Os10g0503800 protein (LOC_Os10g36000), Oryza sativa

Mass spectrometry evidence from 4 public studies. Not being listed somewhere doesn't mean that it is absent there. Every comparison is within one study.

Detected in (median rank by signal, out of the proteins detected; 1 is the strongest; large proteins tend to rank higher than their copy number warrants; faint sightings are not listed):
- leaf — no. 520 of 2900 (3 studies, 390 to 1300)
- leaf (Oryza sativa with Magnaporthe oryzae) — no. 1100 of 2300 (1 study)
- shoot (Oryza sativa with Rhizoctonia solani) — no. 2100 of 4300 (1 study)
- shoot — no. 2200 of 4300 (1 study)

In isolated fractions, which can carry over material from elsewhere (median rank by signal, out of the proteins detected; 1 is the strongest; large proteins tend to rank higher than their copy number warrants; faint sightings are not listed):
- shoot, extracellular vesicles (Oryza sativa with Rhizoctonia solani) — no. 350 of 3300 (1 study)
- shoot, extracellular vesicles — no. 460 of 3900 (1 study)